**Uncharacterized protein (PA5269) in Pseudomonas aeruginosa [Q9HTT1]**

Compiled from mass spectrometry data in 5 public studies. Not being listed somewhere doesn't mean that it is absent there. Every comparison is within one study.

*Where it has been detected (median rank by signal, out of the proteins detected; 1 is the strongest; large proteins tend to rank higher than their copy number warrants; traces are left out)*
cultured cells: rank 1600 of 3300 (4 studies, 1100 to 2500)

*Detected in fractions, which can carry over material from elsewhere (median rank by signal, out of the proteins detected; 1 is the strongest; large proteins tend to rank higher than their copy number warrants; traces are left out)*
cultured cells, extracellular vesicles: rank 440 of 1800 (1 study)

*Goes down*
carbenicillin (4 h) vs untreated 4 h control [Pseudomonas aeruginosa clinical isolate LESB58 grown in cation-adjusted Mueller-Hinton broth]: 1.7x (n=4)
oxaborole-resistant mutant 7 vs wild type [Pseudomonas aeruginosa cultured in LB medium to early stationary phase]: 1.8x (n=4)
oxaborole-resistant mutant 10 vs wild type [Pseudomonas aeruginosa cultured in LB medium to early stationary phase]: 2.2x (n=4)
oxaborole-resistant mutant 11 vs wild type [Pseudomonas aeruginosa cultured in LB medium to early stationary phase]: 3.1x (n=4)